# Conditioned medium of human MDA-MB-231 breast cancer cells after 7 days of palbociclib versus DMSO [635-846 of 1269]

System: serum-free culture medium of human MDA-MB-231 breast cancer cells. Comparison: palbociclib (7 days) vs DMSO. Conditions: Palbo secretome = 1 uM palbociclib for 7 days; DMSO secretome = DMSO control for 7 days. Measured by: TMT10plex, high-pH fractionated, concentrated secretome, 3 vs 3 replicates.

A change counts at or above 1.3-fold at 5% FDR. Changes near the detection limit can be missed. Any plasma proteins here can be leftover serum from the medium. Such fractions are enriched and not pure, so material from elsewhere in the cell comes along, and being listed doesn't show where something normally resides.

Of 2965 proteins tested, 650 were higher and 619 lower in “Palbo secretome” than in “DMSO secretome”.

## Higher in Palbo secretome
symbol,factor
FSTL3,1.6-fold
CST1,1.6-fold
TSC22D2,1.6-fold
OXCT1,1.6-fold
CAPZA1,1.6-fold
TTC38,1.6-fold
COX5B,1.6-fold
SEC31A,1.6-fold
SPTBN1,1.6-fold
LRRC59,1.6-fold
PARK7,1.6-fold
TMSB10,1.6-fold
FAHD1,1.6-fold
MVP,1.6-fold
ARSA,1.6-fold
PRKACA,1.6-fold
COPG1,1.6-fold
PLS3,1.5-fold
TIMM44,1.5-fold
CPPED1,1.5-fold
COPB2,1.5-fold
GPRC5A,1.5-fold
MPRIP,1.5-fold
DPYSL2,1.5-fold
URI1,1.5-fold
RRAS2,1.5-fold
CD59,1.5-fold
PGM3,1.5-fold
PSMB10,1.5-fold
BPNT1,1.5-fold
PGP,1.5-fold
TRAP1,1.5-fold
NPC1,1.5-fold
CSF1,1.5-fold
PLIN3,1.5-fold
L1CAM,1.5-fold
HDLBP,1.5-fold
LASP1,1.5-fold
AHNAK2,1.5-fold
PLXDC2,1.5-fold
PITPNA,1.5-fold
MAGED2,1.5-fold
XPNPEP1,1.5-fold
CD81,1.5-fold
CHMP3,1.5-fold
VAPA,1.5-fold
RAB7A,1.5-fold
CAPN1,1.5-fold
UGP2,1.5-fold
IDI1,1.5-fold
PPP2CB,1.5-fold
MAP1S,1.5-fold
PICALM,1.5-fold
MVK,1.5-fold
IARS2,1.5-fold
IDH1,1.5-fold
COPA,1.5-fold
CUL4B,1.5-fold
GPI,1.5-fold
ALDH2,1.5-fold
SRI,1.5-fold
CD14,1.5-fold
MLEC,1.5-fold
ARPC3,1.5-fold
GNS,1.5-fold
AMPD2,1.5-fold
NANS,1.5-fold
CDC42,1.5-fold
ACYP2,1.5-fold
CAT,1.5-fold
EZR,1.5-fold
SPTBN2,1.5-fold
RDX,1.5-fold
PGM2,1.5-fold
TALDO1,1.5-fold
MELTF,1.5-fold
ATP6V1E1,1.5-fold
HAGH,1.5-fold
RAB10,1.5-fold
CALD1,1.5-fold
ADISSP,1.5-fold
SEC23A,1.5-fold
NTN4,1.5-fold
HSP90AB1,1.5-fold
OSTF1,1.5-fold
GNB2,1.5-fold
TPBG,1.5-fold
S100A13,1.5-fold
CD276,1.5-fold
AP1S1,1.5-fold
HSP90B1,1.5-fold
TRIP10,1.5-fold
IMPA1,1.5-fold
STX12,1.5-fold
ATP5F1B,1.5-fold
MRRF,1.5-fold
TRAPPC3,1.5-fold
IMMT,1.5-fold
RPL37,1.5-fold
RPL22,1.5-fold
PSMA1,1.5-fold
TPI1,1.5-fold
CD46,1.5-fold
PRSS23,1.5-fold
PSMA3,1.5-fold
NLN,1.5-fold

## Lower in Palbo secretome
gene,factor
WDR12,1.5-fold
ZWILCH,1.5-fold
APLP2,1.5-fold
GCNT2,1.5-fold
RPL29,1.5-fold
PTPRK,1.5-fold
H1-4,1.5-fold
ZFYVE16,1.5-fold
GLCE,1.5-fold
PGLYRP2,1.5-fold
LAMC1,1.5-fold
PCDHB2,1.5-fold
SEMA4B,1.5-fold
UBL5,1.5-fold
GID8,1.5-fold
ADGRE2,1.5-fold
SPARCL1,1.5-fold
GTF2I,1.5-fold
TXLNA,1.5-fold
OS9,1.5-fold
PRPF8,1.5-fold
DPYS,1.5-fold
ISOC1,1.5-fold
LAMB2,1.5-fold
LUC7L,1.5-fold
USP10,1.5-fold
IGSF8,1.5-fold
PPWD1,1.5-fold
ITM2C,1.5-fold
RPL14,1.5-fold
LTBP4,1.5-fold
PSMG2,1.5-fold
CDC26,1.5-fold
ASPSCR1,1.5-fold
DKK1,1.5-fold
CCDC126,1.5-fold
USP11,1.5-fold
APOE,1.5-fold
PSME3IP1,1.5-fold
GMPS,1.5-fold
AP1G2,1.5-fold
VRK1,1.5-fold
SAAL1,1.5-fold
CNTNAP3B,1.5-fold
FAT4,1.5-fold
ENPP1,1.5-fold
CDON,1.5-fold
SF3B3,1.5-fold
BUD31,1.5-fold
WRAP53,1.5-fold
GNPTG,1.5-fold
GIGYF2,1.5-fold
ZW10,1.5-fold
GOLGA3,1.5-fold
TPST1,1.5-fold
SRSF1,1.5-fold
HTT,1.5-fold
ROBO2,1.5-fold
SMNDC1,1.5-fold
NUP43,1.5-fold
RNF31,1.5-fold
TIE1,1.5-fold
IL1RAP,1.5-fold
SNRPD1,1.5-fold
ARSK,1.5-fold
YTHDF1,1.5-fold
C5orf22,1.5-fold
POLR2I,1.5-fold
COASY,1.5-fold
PDGFC,1.5-fold
UBE2H,1.5-fold
DNAJC9,1.5-fold
SYNPO,1.5-fold
UBE2S,1.5-fold
EPHA5,1.5-fold
MICB,1.5-fold
RPS24,1.5-fold
KISS1,1.5-fold
UMPS,1.5-fold
HAT1,1.4-fold
SNRPA1,1.4-fold
HSPA4L,1.4-fold
ATRN,1.4-fold
GOLM1,1.4-fold
SMYD3,1.4-fold
FUT8,1.4-fold
FUS,1.4-fold
HS3ST1,1.4-fold
FREM2,1.4-fold
MAD2L1,1.4-fold
DDX21,1.4-fold
APMAP,1.4-fold
VLDLR,1.4-fold
FSTL1,1.4-fold
GALNT18,1.4-fold
MAP2K3,1.4-fold
H3-3A,1.4-fold
FAM20B,1.4-fold
AGO2,1.4-fold
FUBP1,1.4-fold
TRMT112,1.4-fold
RPS6,1.4-fold
LMNB1,1.4-fold
GPHN,1.4-fold
HAPLN3,1.4-fold
CSNK2A1,1.4-fold